## GNPNAT1 – Glucosamine 6-phosphate N-acetyltransferase in Gallus gallus

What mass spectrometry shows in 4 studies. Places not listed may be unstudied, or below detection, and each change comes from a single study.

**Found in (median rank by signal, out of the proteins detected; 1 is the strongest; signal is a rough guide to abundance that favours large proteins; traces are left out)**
• liver; no. 1900 of 5300 (1 study)
• midbrain; no. 3200 of 5800 (1 study)
• chondrogenic micromass culture; no. 3800 of 5900 (1 study)

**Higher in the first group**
• day 15 vs day 1 of chondrogenic culture — chondrogenic micromass cultures from chicken embryonic limb bud chondroprogenitor cells — 4.8x (n=3)
• day 6 vs day 1 of chondrogenic culture — chondrogenic micromass cultures from chicken embryonic limb bud chondroprogenitor cells — 3.4x (n=3)

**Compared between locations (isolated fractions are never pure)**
• migrasomes (collagen) vs cell body — Gallus gallus embryo cells — 1.7x lower (n=3)